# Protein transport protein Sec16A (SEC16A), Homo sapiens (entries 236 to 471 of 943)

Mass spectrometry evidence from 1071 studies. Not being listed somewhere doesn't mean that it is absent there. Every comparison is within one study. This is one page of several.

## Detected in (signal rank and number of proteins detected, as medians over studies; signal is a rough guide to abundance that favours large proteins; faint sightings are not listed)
- cholangiocytes | rank 1700 of 7500 (1 study)
- THP-1 cells | rank 1400 of 5500 (14 studies, middle half 1200 to 1700)
- OECM-1 cells | rank 1600 of 6700 (1 study)
- SK-N-SH cells (Homo sapiens with Severe acute respiratory syndrome coronavirus 2) | rank 1300 of 4600 (1 study)
- HEK293T cells (Homo sapiens with Severe acute respiratory syndrome coronavirus 2) | rank 1400 of 5200 (1 study)
- motor cortex | rank 1100 of 3000 (1 study)
- SUP-T1 cells | rank 1100 of 3100 (1 study)
- Caco-2 cells (Homo sapiens with Severe acute respiratory syndrome coronavirus 2) | rank 1400 of 5100 (4 studies, 870 to 1900)
- SET-2 cells | rank 1500 of 5900 (1 study)
- myoblasts (Homo sapiens with Zika virus) | rank 1100 of 3300 (1 study)
- cultured cancer cells | rank 1800 of 8300 (1 study)
- U937 cells | rank 1500 of 5800 (5 studies, 1400 to 2200)
- Huh1 cells | rank 1500 of 5900 (2 studies, 520 to 2500)
- colon goblet cells | rank 1600 of 6800 (1 study)
- KG-1 cells | rank 1500 of 6000 (1 study)
- liver sinusoidal endothelial cells | rank 1600 of 6800 (1 study)
- jejunal enteroids | rank 1600 of 6700 (1 study)
- HFFF-TERT fibroblasts (Homo sapiens with human cytomegalovirus) | rank 1500 of 5800 (1 study)
- synovial fibroblasts | rank 1300 of 4100 (2 studies, 1000 to 1500)
- medulloblastoma | rank 1800 of 7700 (2 studies, 1500 to 2100)
- bronchial epithelial cells | rank 1400 of 4600 (2 studies, 670 to 2100)
- low-density neutrophils | rank 1100 of 3200 (1 study)
- cultured adipocytes | rank 1600 of 6000 (1 study)
- germinal vesicle oocytes | rank 1600 of 6000 (1 study)
- RPMI-8226 cells | rank 1600 of 6200 (2 studies, 1100 to 2000)
- pancreatic duct-like organoids | rank 1500 of 5200 (2 studies, 1400 to 1500)
- T-REx-293 cells | rank 1700 of 7100 (2 studies, 1300 to 2100)
- pancreatic tumor | rank 1800 of 8200 (2 studies, 1600 to 2100)
- A549 cells (Homo sapiens with Influenza A virus) | rank 1700 of 7100 (4 studies, 670 to 2900)
- pericytes | rank 1600 of 6500 (1 study)
- N/TERT-1 keratinocytes | rank 1700 of 6900 (1 study)
- brain microvascular endothelial cells | rank 1400 of 4900 (5 studies, 1300 to 1800)
- endothelial colony forming cells | rank 1900 of 8300 (1 study)
- NCI-H660 cells | rank 2000 of 9500 (1 study)
- Flp-In T-REx 293 cells | rank 1900 of 8300 (1 study)
- RCC4 cells | rank 1600 of 6300 (1 study)
- JHOC-5 cells | rank 1700 of 6900 (2 studies, 1200 to 2200)
- SU.86.86 cells | rank 1800 of 7900 (1 study)
- A549 cells (Homo sapiens with Influenza B virus) | rank 1500 of 5300 (1 study)
- A549 cells | rank 1600 of 6300 (26 studies, middle half 1200 to 2100)
- keratinocytes | rank 1300 of 4200 (4 studies, 460 to 1600)
- Caco-2 cells | rank 1500 of 5200 (5 studies, 990 to 2900)
- U2OS cells | rank 1500 of 5400 (17 studies, middle half 1300 to 1900)
- monocyte-derived macrophages | rank 1600 of 5700 (7 studies, 720 to 2500)
- glioma stem cells | rank 1500 of 5300 (2 studies, 1400 to 1700)
- H1299 cells | rank 1800 of 7300 (3 studies, 1200 to 2200)
- AC16 cells (Homo sapiens with Severe acute respiratory syndrome coronavirus 2) | rank 1400 of 4400 (1 study)
- ARPE-19 cells | rank 1700 of 6600 (2 studies, 1100 to 2300)
- iPSC-derived macrophages | rank 1800 of 7200 (2 studies, 1500 to 2100)
- COR-L24 cells | rank 2000 of 8500 (1 study)
- granulosa cells | rank 1300 of 4000 (4 studies, 1200 to 1500)
- AsPC-1 cells | rank 1300 of 4000 (3 studies, 1200 to 1700)
- A549 cells (Homo sapiens with Human adenovirus C serotype 5) | rank 1600 of 5600 (1 study)
- induced neurons | rank 1900 of 7600 (3 studies, 1600 to 2300)
- cancer-associated fibroblasts | rank 1700 of 6700 (2 studies, 910 to 2600)
- SH-SY5Y cells | rank 1800 of 7500 (12 studies, middle half 1400 to 2200)
- retinal pigment epithelium | rank 1800 of 7100 (1 study)
- organotypic epidermis | rank 1800 of 6700 (1 study)
- Merkel cell carcinoma xenograft tumor (Homo sapiens with Mus musculus) | rank 2200 of 11000 (1 study)
- SW620 cells | rank 1800 of 6700 (4 studies, 1600 to 3100)
- Calu-3 cells (Homo sapiens with Severe acute respiratory syndrome coronavirus 2) | rank 1900 of 7400 (4 studies, 940 to 2300)
- dental pulp stem cells | rank 1400 of 4400 (1 study)
- synovial membrane | rank 1800 of 7000 (1 study)
- MIA PaCa-2 cells | rank 1700 of 6100 (9 studies, middle half 1300 to 2300)
- Flp-In 293 cells | rank 1900 of 7700 (1 study)
- MNT-1 cells | rank 1700 of 5800 (2 studies, 1200 to 2100)
- HFE145 cells | rank 1100 of 2400 (1 study)
- HMy2.C1R cells | rank 1900 of 7700 (1 study)
- HEK293T cells | rank 1600 of 5600 (40 studies, middle half 1300 to 2200)
- iPSC-derived myoblasts | rank 1700 of 5700 (1 study)
- intestinal epithelial cell monolayers | rank 1600 of 5500 (1 study)
- OVCAR-3 cells | rank 1900 of 7300 (3 studies, 1500 to 2000)
- umbilical vein endothelial cells | rank 1700 of 5900 (3 studies, 1200 to 2900)
- kidney cortex | rank 1800 of 6200 (1 study)
- HPAC cells | rank 1500 of 4300 (2 studies, 1300 to 1600)
- Calu-3 cells | rank 1900 of 7400 (2 studies, 1800 to 2100)
- fibroblasts | rank 1900 of 6800 (5 studies, 1100 to 3800)
- liver spheroids | rank 1700 of 5900 (1 study)
- hepatic stellate cells | rank 1800 of 6400 (1 study)
- low-grade serous ovarian carcinoma cell lines | rank 1700 of 5500 (1 study)
- Huh7 xenograft tumor (Homo sapiens with Mus musculus) | rank 1500 of 4400 (1 study)
- prostate | rank 1600 of 4700 (2 studies, 1400 to 1700)
- induced hepatocytes | rank 1700 of 5900 (1 study)
- aortic endothelial cells | rank 1800 of 6100 (2 studies, 1500 to 2000)
- Jurkat cells | rank 1800 of 6500 (15 studies, middle half 1600 to 2100)
- nasal secretions | rank 860 of 1400 (1 study)
- brain organoids (Homo sapiens with Oropouche virus) | rank 1700 of 5200 (1 study)
- C-28/I2 cells | rank 1400 of 3800 (1 study)
- monocytes | rank 1300 of 3400 (2 studies, 890 to 1800)
- small airway | rank 1200 of 2600 (1 study)
- SCaBER cells | rank 1700 of 5400 (1 study)
- HEK293 cells | rank 1800 of 6000 (45 studies, middle half 1300 to 2400)
- PL-21 cells | rank 1800 of 5700 (1 study)
- HT-1080 cells | rank 2100 of 8200 (3 studies, 1700 to 2600)
- dermal lymphatic endothelial cells | rank 1600 of 4600 (1 study)
- DKFZ-BT40 cells | rank 1800 of 5600 (1 study)
- MDA-MB-231 cells | rank 1600 of 4900 (29 studies, middle half 1100 to 2300)
- HEK293 Flp-In cells | rank 2100 of 8400 (1 study)
- PC-3 cells | rank 1800 of 5800 (10 studies, middle half 1400 to 1900)
- U1 cells (Homo sapiens with Human immunodeficiency virus 1) | rank 1900 of 6400 (1 study)
- MV4-11 cells | rank 1900 of 6300 (6 studies, 1100 to 2300)
- skin-derived mast cells | rank 1500 of 4100 (1 study)
- pancreatic cancer cells | rank 1900 of 6300 (3 studies, 1300 to 2200)
- Ramos cells | rank 1900 of 6600 (3 studies, 1400 to 2500)
- sperm | rank 1800 of 5600 (2 studies, 160 to 3400)
- SW480 cells | rank 2000 of 6900 (7 studies, 1400 to 3100)
- TT cells | rank 2100 of 8100 (1 study)
- UM-UC-3 cells | rank 1700 of 5200 (1 study)
- AGS cells | rank 1700 of 5300 (3 studies, 1700 to 1900)
- RH36 cells | rank 1600 of 4300 (1 study)
- memory T cells | rank 1800 of 5500 (1 study)
- iPSC-derived microglia | rank 1900 of 6700 (2 studies, 750 to 3100)
- RMG-1 cells | rank 1200 of 2500 (1 study)
- lung microvascular endothelial cells | rank 1600 of 4600 (1 study)
- iPSC-derived astrocytes | rank 2000 of 6800 (4 studies, 1100 to 3600)
- H460 cells | rank 1700 of 4800 (2 studies, 1600 to 1700)
- CD4+ T cells | rank 2100 of 7700 (3 studies, 1300 to 2900)
- KARPAS-45 cells | rank 1400 of 3400 (1 study)
- hCMEC/D3 cells | rank 1800 of 5500 (2 studies, 1600 to 1900)
- skin fibroblasts | rank 1500 of 3900 (8 studies, middle half 1400 to 2000)
- Panc-1 cells | rank 1900 of 6200 (6 studies, 1100 to 3300)
- WaGa cells (Homo sapiens with Merkel cell polyomavirus) | rank 1600 of 4200 (1 study)
- neural stem cells | rank 2200 of 8400 (2 studies, 1900 to 2600)
- skeletal muscle myotubes | rank 1400 of 3400 (2 studies, 880 to 2000)
- craniopharyngioma | rank 1500 of 3600 (1 study)
- platelets | rank 1400 of 3500 (3 studies, 1400 to 2000)
- HEL92.1.7 cells | rank 1900 of 5800 (1 study)
- HT-29 cells | rank 2100 of 7100 (6 studies, 660 to 3800)
- DAOY cells | rank 1900 of 5900 (2 studies, 1600 to 2200)
- bone marrow mesenchymal stromal cells | rank 1700 of 4800 (2 studies, 1300 to 2200)
- proximal tubular epithelial cells | rank 2000 of 6400 (1 study)
- OE33 cells | rank 1700 of 4600 (2 studies, 1100 to 2200)
- colon cancer cells | rank 1900 of 6100 (1 study)
- U251 cells | rank 1800 of 5400 (3 studies, 1600 to 2100)
- RD cells | rank 2200 of 7700 (2 studies, 1900 to 2500)
- dermal fibroblasts | rank 1900 of 5700 (9 studies, middle half 1300 to 2200)
- SEM cells | rank 2200 of 8100 (1 study)
- HCT116 cells | rank 1900 of 6000 (24 studies, middle half 1700 to 2500)
- HEL cells | rank 1800 of 5500 (1 study)
- A549-ACE2 cells (Homo sapiens with Severe acute respiratory syndrome coronavirus 2) | rank 1900 of 5700 (3 studies, 960 to 1900)
- embryonic stem cells | rank 2100 of 7200 (5 studies, 1900 to 3400)
- peripheral blood leukemia cells | rank 1900 of 5600 (3 studies, 1800 to 2200)
- prefrontal cortex | rank 2300 of 8500 (1 study)
- blood platelets | rank 1500 of 3700 (2 studies, 1100 to 2000)
- LS174T cells | rank 1700 of 4700 (2 studies, 1200 to 2300)
- Burkitt lymphoma tumor | rank 1800 of 4900 (1 study)
- macrophages | rank 1500 of 3600 (2 studies, 1300 to 1700)
- A549-ACE2 cells (Homo sapiens with Severe acute respiratory syndrome-related coronavirus) | rank 1900 of 5700 (1 study)
- pancreatic β-like cell spheroids | rank 1200 of 2400 (1 study)
- cortical organoids | rank 1800 of 4900 (4 studies, 1300 to 2000)
- MKL-1 cells (Homo sapiens with Merkel cell polyomavirus) | rank 1600 of 3900 (1 study)
- DKFZ-BT66 cells | rank 1900 of 5700 (1 study)
- SW1463 cells | rank 2400 of 8600 (1 study)
- epithelium overlying fibroblastic foci | rank 1300 of 2500 (1 study)
- HepG2 cells | rank 1900 of 5800 (21 studies, middle half 1400 to 2400)
- HMEC-1 cells | rank 1500 of 3300 (1 study)
- hESC-derived organoids | rank 2200 of 7200 (1 study)
- Hs 578T cells | rank 1900 of 5600 (2 studies, 660 to 3200)
- frontal lobe | rank 1400 of 3000 (1 study)
- WM239A cells | rank 2200 of 7200 (1 study)
- OVCAR-8 cells | rank 2100 of 6300 (2 studies, 840 to 3300)
- A549-ACE2 cells | rank 1900 of 5700 (3 studies, 990 to 2000)
- trophectoderm stem cells | rank 1400 of 3000 (1 study)
- glioblastoma stem cells | rank 1500 of 3400 (1 study)
- coronary artery smooth muscle cells | rank 1600 of 3600 (2 studies, 1500 to 1600)
- CD3+ T cells | rank 1400 of 3100 (1 study)
- hepatic progenitor cells | rank 1500 of 3400 (1 study)
- naive T cells | rank 1900 of 5400 (1 study)
- intestine | rank 1300 of 2400 (2 studies, 1100 to 1400)
- HK-2 cells (Homo sapiens with Severe acute respiratory syndrome coronavirus 2) | rank 1700 of 4300 (1 study)
- A431/CCKBR cells | rank 1500 of 3500 (1 study)
- HCT-15 cells | rank 2000 of 5900 (2 studies, 1100 to 2900)
- NT2 cells | rank 2000 of 6100 (2 studies, 900 to 3200)
- JeKo-1 cells | rank 1900 of 5500 (1 study)
- conventional CD4+ T cells | rank 1400 of 3000 (1 study)
- BLM cells | rank 2300 of 7700 (1 study)
- iPSC-derived cardioids | rank 1800 of 4600 (1 study)
- intrahepatic cholangiocarcinoma cell lines | rank 1300 of 2700 (1 study)
- CCRF-CEM cells | rank 1600 of 3600 (1 study)
- K562 cells | rank 2100 of 6100 (21 studies, middle half 1600 to 2300)
- skin tumor | rank 2100 of 6500 (1 study)
- transplanted colon organoids | rank 1800 of 4700 (1 study)
- A1847 cells | rank 1800 of 4400 (1 study)
- pluripotent stem cell-derived neurons | rank 1700 of 4100 (1 study)
- acute myeloid leukemia cells | rank 1800 of 4300 (1 study)
- UPMD2 cells | rank 1500 of 3200 (1 study)
- ovarian carcinoma | rank 1800 of 4400 (1 study)
- placenta barrier model | rank 2200 of 7000 (1 study)
- RT-112 cells | rank 1400 of 2600 (2 studies, 950 to 1800)
- naive pluripotent stem cells | rank 1800 of 4300 (1 study)
- skeletal muscle fibers | rank 1500 of 3200 (1 study)
- HAP1 cells | rank 2300 of 7100 (11 studies, middle half 1600 to 2600)
- melanoma | rank 2300 of 7300 (3 studies, 1800 to 3400)
- nasal epithelium ALI culture | rank 1800 of 4300 (1 study)
- BT40 cells | rank 1800 of 4600 (1 study)
- 92-1 cells | rank 1500 of 2900 (1 study)
- Panc 10.05 cells | rank 2000 of 5500 (1 study)
- induced regulatory T cells | rank 1600 of 3500 (1 study)
- SiHa cells (Homo sapiens with Human papillomavirus type 16) | rank 1700 of 3900 (1 study)
- chronic lymphocytic leukemia cells | rank 1700 of 4000 (2 studies, 1600 to 1800)
- foreskin fibroblasts | rank 1500 of 3000 (3 studies, 970 to 1900)
- AML cells | rank 2100 of 5800 (4 studies, 680 to 2200)
- RPTEC/TERT1 cells | rank 1600 of 3300 (2 studies, 1400 to 1800)
- colon mucosa | rank 1700 of 3700 (4 studies, 1600 to 2600)
- articular chondrocytes | rank 2300 of 7200 (1 study)
- patient-derived tumoroids | rank 2200 of 6600 (1 study)
- nasal epithelium ALI culture (Homo sapiens with Severe acute respiratory syndrome coronavirus 2) | rank 1800 of 4300 (1 study)
- NB4 cells | rank 1900 of 4900 (2 studies, 1600 to 2300)
- MEG-01 cells | rank 2400 of 7300 (2 studies, 1600 to 3100)
- prostate cancer cells | rank 2500 of 8400 (2 studies, 1400 to 3600)
- HPAF-II cells | rank 2000 of 4900 (1 study)
- A375 cells | rank 2200 of 6000 (12 studies, middle half 1800 to 2500)
- iPSC-derived cortical neurons | rank 2100 of 5500 (2 studies, 1400 to 2800)
- podocytes | rank 1500 of 2900 (1 study)
- A549 cells (Homo sapiens with Severe acute respiratory syndrome coronavirus 2) | rank 1800 of 4100 (4 studies, 1200 to 2200)
- peripheral blood AML blasts | rank 2100 of 5500 (1 study)
- neuroepithelial stem cells | rank 1600 of 3200 (1 study)
- exocrine pancreas parenchyma | rank 1400 of 2500 (1 study)
- H1792 cells | rank 1500 of 2900 (1 study)
- thymus | rank 1600 of 3100 (1 study)
- AML blasts | rank 2200 of 5800 (2 studies, 2000 to 2300)
- H4 neuroglioma cells | rank 1700 of 3500 (1 study)
- Tig120 fibroblasts | rank 1700 of 3500 (1 study)
- HPB-ALL cells | rank 1600 of 3200 (1 study)
- SUIT-2.028 cells | rank 1200 of 1700 (1 study)
- HFF-1 cells (Homo sapiens with Monkeypox virus) | rank 1600 of 3000 (1 study)
- regulatory T cells | rank 1600 of 3100 (1 study)
- BeWo b30 cells | rank 1800 of 4000 (1 study)
- ME-1 cells | rank 2200 of 5800 (1 study)
- ERα-CALUX cells | rank 2000 of 4700 (1 study)
- hepatocyte-like cells | rank 1700 of 3300 (1 study)
- coronary artery endothelial cells | rank 2000 of 4800 (2 studies, 1900 to 2100)
- UPMM3 cells | rank 1600 of 3200 (1 study)
- MOLT-16 cells | rank 1700 of 3400 (1 study)
- T2 cells | rank 2000 of 4700 (1 study)
- NCI-H1975 cells | rank 2200 of 5500 (2 studies, 1700 to 2600)